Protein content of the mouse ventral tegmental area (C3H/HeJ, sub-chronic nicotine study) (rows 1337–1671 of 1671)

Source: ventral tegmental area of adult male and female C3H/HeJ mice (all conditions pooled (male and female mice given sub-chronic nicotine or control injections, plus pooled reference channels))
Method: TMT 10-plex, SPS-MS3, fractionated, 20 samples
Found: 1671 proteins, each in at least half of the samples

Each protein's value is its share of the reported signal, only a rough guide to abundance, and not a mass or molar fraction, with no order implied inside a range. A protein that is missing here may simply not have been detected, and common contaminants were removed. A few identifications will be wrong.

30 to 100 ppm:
Acadm
Ache
Acot11
Acss1
Acss2
Actn1
Actr10
Acy1
Adk
Ado
Afdn
Agap3
Ahi1
Aip
Aldh1b1
Ampd2
Ap3m2
Appl1
Araf/Raf1/Braf
Arfgef3
Arhgap35
Arhgap44
Arhgef7
Arl2
Atp5mj
Baiap2
Bcam
Blmh
Blvra
Cacybp
Calu
Cap2
Caprin1
Cd38
Cdh13
Cdk5
Ces1c/Ces1d/Ces1
Chid1
Ciapin1
Cnn3
Copa
Copz1
Coro2b
Cpt2
Crk
Cse1l
Cspg5
Cul2
Czib
Dctn4
Dcun1d2/Dcun1d1
Dgkq
Dnah5/Dnah8
Dnajb2
Drg2
Dtna
Eif4a1
Eif4a3
Eif4g1
Eml1
Enpp6
Ephb2
Eps15l1
Erc2/Erc1
Ergic1
Evl
Farsa
Fermt2
Fgb
Flot2
Fth1
G3bp2
Gabarapl2
Gabrg2
Gart
Gripap1
Gucy1b1
Guk1
Hap1
Hapln2
Hexb
Hint2
Hip1r
Hmgcs1/Hmgcs2
Hsdl1
Hycc2
Ipo7
Itgb1
Kcna2
Kcnc3
Kif3a
Lrp1
Lrpap1
Lrrc47
Macroh2a1
Map1s
Map2k2
Mark1
Mbnl1
Mfn2
Mob4
Mpi
Mrpl12
Msn
Mtch1
Myo6
Naxd
Nceh1
Ndel1/Nde1
Ndufa3
Necab2
Negr1
Nipa1
Nit2
Nucb1
Pafah1b2
Paics
Pgm2
Pgm3
Pip4k2b
Pitpnm1
Pitrm1
Plcxd3
Plxna4/Plxna2/Plxna3/…
Pmch
Prkra
Prodh
Psma3
Psmc4
Psmd1
Psmd12
Psmd4
Psmd6
Puf60
Uncharacterized protein C1orf198 homolog (Q8C3W1)
Rab3gap2
Rab5b
Rabep1
Rangap1
Rasal1
Rbbp9
Rbm8a
Rdh14
Rhot1
Rims1
Rogdi
Rpl31
Rpl35
Rpn2
Rps15a
Rps28
Scamp3
Scn2b
Scp2
Sec14l2
Serpina3k
Sik3/Sik1/Sik2
Slc25a20
Slc4a10
Snrnp70
Snrpd2
Snta1
Snu13
Specc1
Srsf1
Srsf4/Srsf5/Srsf6
Srsf7
Stx7
Suclg2
Syncrip
Thrap3
Timm29
Tmem35a
Tnpo1
Tomm22
Tomm34
Tpd52l2
Tpm4
Tsg101
Tsr2
Ttc7b
Ttyh1
U2af2
Ubr4
Usp14
Vac14
Wdfy1
Wdr37
Wfs1
Xpo7

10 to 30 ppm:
Aarsd1
Abcd3
Acad8
Acadsb
Acot9/Acot10
Acsl1
Agrn
Akr1b7
Aldh18a1
Alyref2/Alyref
Arpin
Ate1
Bcs1l
Brk1
Brox
Brsk1
Carmil2
Cd47
Cfap36
Chp1
Clptm1
Copb1
Cpne6
Crat
Crkl
Cyp46a1
Cyth1/Cyth3/Cyth2
Dclk2
Dcps
Denr
Dip2b
Dst
Efr3b
Ehd1
Eif3b
Emc2
Entpd2
Epdr1
Erp44
Fahd2a
Flad1
Fnbp1
Fnta
Fsd1
Fxr1
Gak
Ganab
Gbe1
Gc
Gdpd1
Get4
Gfm1
Gprc5b
Hacd3
Hdlbp
Hmgb1
Hook3
Hpcal4
Hsd17b11
Hsdl2
Kif1a/Kif1b/Kif1c
Kif5a
Kifbp
Lamp5
Lman1
Lztfl1
Mars1
Mcts1/Mcts2
Mff
Micu1
Micu3
Mlec
Mlycd
Mtfp1
Naip7/Naip5/Naip1/…
Nampt
Naxe
Nfu1
Nrip2
Pam
Pde1a
Pdk1
Pfdn1
Phyhip
Plcl2
Plin3
Pls1
Pmpcb
Por
Ppa2
Ppib
Ppp1r2
Prkar1b
Prpf8
Psma2
Psmd11
Psmg1
Ptgr3
Pzp
Rab23
Rab4a
Rab8b
Rabl6
Ranbp3
Rap2a
Reep1
Rftn2
Rps26
Ruvbl2
Sae1
Scn1a
Sdr39u1
Sema7a
Sf1
Sgsm1
Sh3gl1
Slc2a13
Slc44a2
Snrpb2/Snrpa
Srm
Strn
Tbc1d10b
Tjp2
Trim3
Ttyh3
Uggt1
Wdr54
Xpo1

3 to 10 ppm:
Armcx3
Bola2
Dhdh
Eftud2
Hnrnpll
Nt5m
Prune1
Ptrh2
Rab5c
Rbm3
Rpl27a
Sash1
Slc25a46
Tom1
Trio/Kalrn
Wasl

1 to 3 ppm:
Abracl